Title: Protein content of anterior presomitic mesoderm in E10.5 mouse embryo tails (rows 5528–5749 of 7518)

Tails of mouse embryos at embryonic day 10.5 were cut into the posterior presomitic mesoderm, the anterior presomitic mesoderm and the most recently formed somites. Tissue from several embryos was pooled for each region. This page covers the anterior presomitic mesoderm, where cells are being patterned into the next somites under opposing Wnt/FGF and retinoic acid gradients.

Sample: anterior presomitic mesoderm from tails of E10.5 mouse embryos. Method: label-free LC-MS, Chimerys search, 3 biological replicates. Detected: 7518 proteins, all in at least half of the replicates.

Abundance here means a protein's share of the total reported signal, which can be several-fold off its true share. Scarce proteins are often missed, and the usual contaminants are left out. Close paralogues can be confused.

5528. CAAX prenyl protease 2 (Rce1) — 4.1 ppm
5529. Probable global transcription activator SNF2L2 (Smarca2) — 4.1 ppm
5530. Transmembrane 9 superfamily member 1 (Tm9sf1) — 4.1 ppm
5531. Peroxisomal membrane protein PEX13 (Pex13) — 4.1 ppm
5532. Ankyrin-2 (Ank2) — 4.1 ppm
5533. Polyadenylate-binding protein 5 (Pabpc4l) — 4.1 ppm
5534. Late secretory pathway protein AVL9 homolog (Avl9) — 4.1 ppm
5535. YY1-associated factor 2 (Yaf2) — 4 ppm
5536. UPF0415 protein C7orf25 homolog (Q91WD4) — 4 ppm
5537. Mdm2-binding protein (Mtbp) — 4 ppm
5538. Ragulator complex protein LAMTOR5 (Lamtor5) — 4 ppm
5539. Protein-glucosylgalactosylhydroxylysine glucosidase (Pgghg) — 4 ppm
5540. Microtubule nucleation factor SSNA1 (Ssna1) — 4 ppm
5541. Mitochondrial assembly of ribosomal large subunit protein 1 (Malsu1) — 4 ppm
5542. MBT domain-containing protein 1 (Mbtd1) — 4 ppm
5543. Ataxin 3 (Atxn3) — 4 ppm
5544. Hydroxysteroid dehydrogenase-like protein 2 (Hsdl2) — 4 ppm
5545. Nuclear exosome regulator NRDE2 (Nrde2) — 4 ppm
5546. Endothelial cell-selective adhesion molecule (Esam) — 4 ppm
5547. Tryptophan--tRNA ligase, mitochondrial (Wars2) — 4 ppm
5548. Chromosome transmission fidelity protein 8 homolog (Chtf8) — 4 ppm
5549. Coordinator of PRMT5 and differentiation stimulator (Coprs) — 4 ppm
5550. Tetratricopeptide repeat domain 13 (Ttc13) — 4 ppm
5551. Molybdopterin synthase sulfur carrier subunit (Mocs2) — 3.9 ppm
5552. Transcription factor 3 (Tcf7l1) — 3.9 ppm
5553. 6-phosphofructo-2-kinase/fructose-2, 6-biphosphatase 3 splice variant 2 (Pfkfb3) — 3.9 ppm
5554. Dolichol-phosphate mannosyltransferase subunit 3 (Dpm3) — 3.9 ppm
5555. Netrin-1 (Ntn1) — 3.9 ppm
5556. Protein WWC2 (Wwc2) — 3.9 ppm
5557. Zinc finger and BTB domain containing 12 (Zbtb12) — 3.9 ppm
5558. Methionine-R-sulfoxide reductase B3, mitochondrial (Msrb3) — 3.9 ppm
5559. Dystrophia myotonica WD repeat-containing protein (Dmwd) — 3.9 ppm
5560. RING finger and CHY zinc finger domain-containing protein 1 (Rchy1) — 3.9 ppm
5561. Sec24 related gene family, member D (S. cerevisiae) (Sec24d) — 3.9 ppm
5562. Lipopolysaccharide-responsive and beige-like anchor protein (Lrba) — 3.9 ppm
5563. MKIAA4117 protein (Diaph3) — 3.9 ppm
5564. Leucine-rich repeat-containing protein 14 (Lrrc14) — 3.9 ppm
5565. BTB (POZ) domain-containing 2 (Btbd2) — 3.9 ppm
5566. Protein lin-54 homolog (Lin54) — 3.9 ppm
5567. Laminin subunit alpha-4 (Lama4) — 3.9 ppm
5568. Histone-lysine N-methyltransferase 2A (Kmt2a) — 3.9 ppm
5569. Folliculin (Flcn) — 3.9 ppm
5570. C2H2-type domain-containing protein (Zfp280b) — 3.9 ppm
5571. Pigment epithelium-derived factor (Serpinf1) — 3.9 ppm
5572. Rho GDP-dissociation inhibitor 2 (Arhgdib) — 3.9 ppm
5573. Ran guanine nucleotide release factor (Rangrf) — 3.9 ppm
5574. Inducible heat shock protein 70 (A1E2B8) — 3.9 ppm
5575. Ubiquitin-like protein ATG12 (Atg12) — 3.9 ppm
5576. Cytospin-B (Specc1) — 3.9 ppm
5577. Mediator of RNA polymerase II transcription subunit 10 (Med10) — 3.9 ppm
5578. 3-beta-hydroxysteroid-Delta(8),Delta(7)-isomerase (Ebp) — 3.9 ppm
5579. RAB24, member RAS oncogene family (Rab24) — 3.9 ppm
5580. Large neutral amino acids transporter small subunit 3 (Slc43a1) — 3.9 ppm
5581. MOB kinase activator 2 (Mob2) — 3.9 ppm
5582. Sentrin-specific protease 8 (Senp8) — 3.9 ppm
5583. Parvin, beta (Parvb) — 3.9 ppm
5584. E3 ubiquitin-protein ligase HECTD3 (Hectd3) — 3.9 ppm
5585. Hemicentin-1 (Hmcn1) — 3.9 ppm
5586. Vasohibin 1 (Vash1) — 3.9 ppm
5587. TATA box binding protein, isoform CRA_a (Tbp) — 3.9 ppm
5588. NFATC2-interacting protein (Nfatc2ip) — 3.9 ppm
5589. RNA ligase 1 (Rlig1) — 3.9 ppm
5590. Protein GPR108 (Gpr108) — 3.9 ppm
5591. ADP-ribosylation factor-like protein 8A (Arl8a) — 3.8 ppm
5592. Rearranged L-myc fusion sequence (Rlf) — 3.8 ppm
5593. Calcium-transporting ATPase (Atp2b2) — 3.8 ppm
5594. Apolipoprotein A-II (Apoa2) — 3.8 ppm
5595. MKIAA0297 protein (Tecpr2) — 3.8 ppm
5596. Nuclear receptor subfamily 2 group F member 6 (Nr2f6) — 3.8 ppm
5597. Ankyrin repeat domain-containing protein 40 (Ankrd40) — 3.8 ppm
5598. E3 ubiquitin-protein ligase E3D (Ube3d) — 3.8 ppm
5599. Friend virus susceptibility protein 1 (Fv1) — 3.8 ppm
5600. Transmembrane protein 245 (Tmem245) — 3.8 ppm
5601. DNA-directed RNA polymerase III subunit RPC10 (Polr3k) — 3.8 ppm
5602. Choline transporter-like protein 1 (Slc44a1) — 3.8 ppm
5603. Dual specificity protein phosphatase (Dusp6) — 3.8 ppm
5604. Putative uncharacterized protein (Tor1a) — 3.8 ppm
5605. Casein kinase I isoform gamma-1 (Csnk1g1) — 3.8 ppm
5606. Chromodomain-helicase-DNA-binding protein 2 (Chd2) — 3.8 ppm
5607. Intraflagellar transport protein 52 homolog (Ift52) — 3.8 ppm
5608. Inactive hydroxysteroid dehydrogenase-like protein 1 (Hsdl1) — 3.8 ppm
5609. F-box only protein 11 (Fbxo11) — 3.8 ppm
5610. Oxidation resistance protein 1 (Oxr1) — 3.8 ppm
5611. FXYD domain-containing ion transport regulator 6 (Fxyd6) — 3.8 ppm
5612. TP53-regulated inhibitor of apoptosis 1 (Triap1) — 3.8 ppm
5613. Transcriptional adapter 3 (Tada3) — 3.8 ppm
5614. Signal-induced proliferation-associated 1-like protein 3 (Sipa1l3) — 3.8 ppm
5615. AP-1 complex subunit sigma-2 (Ap1s2) — 3.7 ppm
5616. B-cell linker protein (Blnk) — 3.7 ppm
5617. Ubiquitin carboxyl-terminal hydrolase 22 (Usp22) — 3.7 ppm
5618. Bromodomain and WD repeat-containing protein 1 (Brwd1) — 3.7 ppm
5619. Reticulophagy regulator 3 (Retreg3) — 3.7 ppm
5620. A-kinase anchor protein 1, mitochondrial (Akap1) — 3.7 ppm
5621. Alpha-(1,6)-fucosyltransferase (Fut8) — 3.7 ppm
5622. Complex I assembly factor TIMMDC1, mitochondrial (Timmdc1) — 3.7 ppm
5623. Valine--tRNA ligase, mitochondrial (Vars2) — 3.7 ppm
5624. Putative uncharacterized protein (Sphk2) — 3.7 ppm
5625. Forkhead box protein P4 (Foxp4) — 3.7 ppm
5626. Mitogen-activated protein kinase 6 (Mapk6) — 3.7 ppm
5627. Spindle assembly abnormal protein 6 homolog (Sass6) — 3.7 ppm
5628. Suppressor of IKBKE 1 (Sike1) — 3.7 ppm
5629. Cytochrome b (cytb) — 3.7 ppm
5630. Vacuolar protein sorting-associated protein 72 homolog (Vps72) — 3.7 ppm
5631. Phosphatidylserine synthase 2 (Ptdss2) — 3.7 ppm
5632. RNA-binding protein MEX3D (Mex3d) — 3.7 ppm
5633. Ubiquitin-conjugating enzyme E2 T (Ube2t) — 3.7 ppm
5634. Nucleolar protein 12 (Nol12) — 3.7 ppm
5635. Envelope protein (A0A0A0U6W1) — 3.7 ppm
5636. Peroxisomal membrane protein 11B (Pex11b) — 3.7 ppm
5637. UPF3 regulator of nonsense transcripts homolog B (yeast) (Upf3b) — 3.7 ppm
5638. Protein FAM83D (Fam83d) — 3.7 ppm
5639. Centrosome-associated protein CEP250 (Cep250) — 3.7 ppm
5640. Guanine nucleotide exchange factor VAV2 (Vav2) — 3.7 ppm
5641. Protein yippee-like 5 (Ypel5) — 3.7 ppm
5642. Prelamin-A/C (Lmna) — 3.7 ppm
5643. Signal-induced proliferation-associated protein 1 (Sipa1) — 3.7 ppm
5644. Polyhomeotic-like protein 1 (Phc1) — 3.6 ppm
5645. Tetratricopeptide repeat protein 14 (Ttc14) — 3.6 ppm
5646. Desmoglein-2 (Dsg2) — 3.6 ppm
5647. Disco-interacting protein 2 homolog A (Dip2a) — 3.6 ppm
5648. IgE L chain kappa (A0A0D5ZY64) — 3.6 ppm
5649. Homeobox protein Hox-B9 (Hoxb9) — 3.6 ppm
5650. Putative uncharacterized protein (Tle4) — 3.6 ppm
5651. E3 ubiquitin-protein ligase MGRN1 (Mgrn1) — 3.6 ppm
5652. Lysosomal phospholipase A and acyltransferase (Pla2g15) — 3.6 ppm
5653. Putative uncharacterized protein (Rab31) — 3.6 ppm
5654. FUN14 domain-containing protein 2 (Fundc2) — 3.6 ppm
5655. Phosphorylase b kinase regulatory subunit beta (Phkb) — 3.6 ppm
5656. Zinc finger protein 608 (Znf608) — 3.6 ppm
5657. Amyloid beta A4 precursor protein-binding family B member 1 (Apbb1) — 3.6 ppm
5658. Lysine-specific demethylase 4B (Kdm4b) — 3.6 ppm
5659. B-cell CLL/lymphoma 7 protein family member C (Bcl7c) — 3.6 ppm
5660. 6-pyruvoyl tetrahydrobiopterin synthase (Pts) — 3.6 ppm
5661. FERM domain-containing protein 6 (Frmd6) — 3.6 ppm
5662. Zinc finger protein 292 (Zfp292) — 3.6 ppm
5663. Glutamate receptor-interacting protein 1 (Grip1) — 3.6 ppm
5664. Reck protein (Reck) — 3.6 ppm
5665. CDNA sequence AK157302 (AK157302) — 3.6 ppm
5666. Asparaginyl-tRNA synthetase (Nars2) — 3.6 ppm
5667. KAT8 regulatory NSL complex subunit 1 (Kansl1) — 3.6 ppm
5668. Annexin (Anxa1) — 3.6 ppm
5669. tRNA (guanine(10)-N2)-methyltransferase homolog (Trmt11) — 3.6 ppm
5670. Guided entry of tail-anchored proteins factor 1 (Get1) — 3.6 ppm
5671. Ubiquitin-associated domain-containing protein 1 (Ubac1) — 3.6 ppm
5672. Glutathione S-transferase 3, mitochondrial (Mgst3) — 3.6 ppm
5673. CapZ-interacting protein (Rcsd1) — 3.6 ppm
5674. DNA topoisomerase (Top3a) — 3.5 ppm
5675. Sodium channel modifier 1 (Scnm1) — 3.5 ppm
5676. Protein archease (Zbtb8os) — 3.5 ppm
5677. Putative uncharacterized protein (Ophn1) — 3.5 ppm
5678. Rap guanine nucleotide exchange factor (GEF) 6 (Rapgef6) — 3.5 ppm
5679. Aryl hydrocarbon receptor nuclear translocator (Arnt) — 3.5 ppm
5680. Cysteine-rich protein 1 (Crip1) — 3.5 ppm
5681. Transcription factor AP-2-alpha (Tfap2a) — 3.5 ppm
5682. Iron-sulfur cluster transfer protein NUBPL (Nubpl) — 3.5 ppm
5683. Chromatin accessibility complex protein 1 (Chrac1) — 3.5 ppm
5684. Enoyl-CoA hydratase domain-containing protein 2, mitochondrial (Echdc2) — 3.5 ppm
5685. Derlin-2 (Derl2) — 3.5 ppm
5686. Putative uncharacterized protein (Inpp5e) — 3.5 ppm
5687. Coiled-coil-helix-coiled-coil-helix domain-containing protein 5 (Chchd5) — 3.5 ppm
5688. WD repeat-containing protein 90 (Wdr90) — 3.5 ppm
5689. Prolyl 3-hydroxylase OGFOD1 (Ogfod1) — 3.5 ppm
5690. Nuclear receptor subfamily 2 group C member 1 (Nr2c1) — 3.5 ppm
5691. tRNA-splicing endonuclease subunit Sen54 (Tsen54) — 3.5 ppm
5692. Galactocerebrosidase (Galc) — 3.5 ppm
5693. Putative uncharacterized protein (Zbtb14) — 3.5 ppm
5694. Tumor necrosis factor receptor superfamily member 5 (Cd40) — 3.5 ppm
5695. Tyrosine-protein kinase (Jak1) — 3.5 ppm
5696. C-Maf-inducing protein (Cmip) — 3.5 ppm
5697. Beta-hexosaminidase subunit alpha (Hexa) — 3.5 ppm
5698. Jerry protein (Tom1l1) — 3.5 ppm
5699. RNA-binding protein Nova-2 (Nova2) — 3.5 ppm
5700. Mitotic-spindle organizing protein 2 (Mzt2) — 3.5 ppm
5701. Biogenesis of lysosome-related organelles complex 1 subunit 5 (Bloc1s5) — 3.5 ppm
5702. U7 snRNA-associated Sm-like protein LSm11 (Lsm11) — 3.5 ppm
5703. Lysine-specific histone demethylase 1B (Kdm1b) — 3.5 ppm
5704. D-aminoacyl-tRNA deacylase 1 (Dtd1) — 3.5 ppm
5705. Homeobox protein CDX-4 (Cdx4) — 3.5 ppm
5706. Gem-associated protein 2 (Gemin2) — 3.5 ppm
5707. Heat shock transcription factor 1 gammaalpha isoform (Hsf1) — 3.5 ppm
5708. Fanconi anemia core complex-associated protein 100 (Faap100) — 3.5 ppm
5709. Putative uncharacterized protein (Pdrg1) — 3.5 ppm
5710. Putative uncharacterized protein (Pax3) — 3.5 ppm
5711. Methionine-tRNA synthetase 2 (Mitochondrial) (Mars2) — 3.4 ppm
5712. GLI-Kruppel family member GLI3 (Gli3) — 3.4 ppm
5713. Microfibril-associated glycoprotein 1 (Mfap2) — 3.4 ppm
5714. Kinesin-like protein (Kif3b) — 3.4 ppm
5715. Plexin-D1 (Plxnd1) — 3.4 ppm
5716. Ras-related protein Rap-2b (Rap2b) — 3.4 ppm
5717. Zinc finger X-chromosomal protein (Zfx) — 3.4 ppm
5718. Putative uncharacterized protein (Ptpmt1) — 3.4 ppm
5719. DNA repair protein XRCC4 (Xrcc4) — 3.4 ppm
5720. sn-1-specific diacylglycerol lipase ABHD11 (Abhd11) — 3.4 ppm
5721. Myocyte-specific enhancer factor 2D (Mef2d) — 3.4 ppm
5722. Phenylalanine--tRNA ligase, mitochondrial (Fars2) — 3.4 ppm
5723. Beta-catenin-interacting protein 1 (Ctnnbip1) — 3.4 ppm
5724. SEC14-like protein 2 (Sec14l2) — 3.4 ppm
5725. Leucine-rich repeats and immunoglobulin-like domains protein 1 (Lrig1) — 3.4 ppm
5726. Smith-Magenis syndrome chromosome region, candidate 7-like (Human) (Mief1) — 3.4 ppm
5727. Putative uncharacterized protein (Zfyve1) — 3.4 ppm
5728. MKIAA4231 protein (Col3a1) — 3.4 ppm
5729. Lysosomal alpha-glucosidase (Gaa) — 3.4 ppm
5730. Monoacylglycerol lipase ABHD6 (Abhd6) — 3.4 ppm
5731. Threonine--tRNA ligase 2, cytoplasmic (Tars3) — 3.4 ppm
5732. Oxysterol-binding protein (Osbpl6) — 3.4 ppm
5733. CTD nuclear envelope phosphatase 1 (Ctdnep1) — 3.4 ppm
5734. Growth hormone-inducible transmembrane protein (Ghitm) — 3.4 ppm
5735. Vesicle-associated membrane protein 8 (Vamp8) — 3.4 ppm
5736. Uncharacterized protein KIAA1143 homolog (Q8K039) — 3.4 ppm
5737. Putative uncharacterized protein (Rab4b) — 3.4 ppm
5738. Lysine-specific demethylase 6B (Kdm6b) — 3.3 ppm
5739. Inhibitor of growth protein 3 (Ing3) — 3.3 ppm
5740. MOB kinase activator 3A (Mob3a) — 3.3 ppm
5741. Serine/threonine-protein kinase VRK2 (Vrk2) — 3.3 ppm
5742. OTU domain-containing protein 5 (Otud5) — 3.3 ppm
5743. Translation factor Guf1, mitochondrial (Guf1) — 3.3 ppm
5744. Serine/threonine-protein kinase TAO2 (Taok2) — 3.3 ppm
5745. Leucine zipper, putative tumor suppressor 1 (Lzts1) — 3.3 ppm
5746. DNA-directed RNA polymerase III subunit RPC7 (Polr3g) — 3.3 ppm
5747. Kinesin-like protein (Kifc5b) — 3.3 ppm
5748. Ribonuclease P protein subunit p14 (Rpp14) — 3.3 ppm
5749. Nicotinamide-nucleotide adenylyltransferase (Nmnat1) — 3.3 ppm